Rhodotorula toruloides RHTO_06008, DNA-binding SAP domain containing protein [M7XJC1]

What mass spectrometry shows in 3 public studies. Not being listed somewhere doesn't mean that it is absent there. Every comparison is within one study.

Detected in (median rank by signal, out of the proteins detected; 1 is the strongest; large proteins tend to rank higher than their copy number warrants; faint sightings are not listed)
- cultured cells: no. 930 of 2800 (3 studies, 520 to 1000)

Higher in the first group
- Rhodotorula toruloides cells grown on xylose in batch bioreactors | 120 h stationary phase vs 48 h exponential phase | 1.6x (n=3)
- Rhodotorula toruloides cells grown on xylose in batch bioreactors | 168 h late stationary phase vs 48 h exponential phase | 1.6x (n=3)

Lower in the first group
- Rhodotorula toruloides CCT 7815 cells grown in batch bioreactors in chemically defined mineral medium | xylose vs glucose as carbon source, exponential phase | 17x (n=2)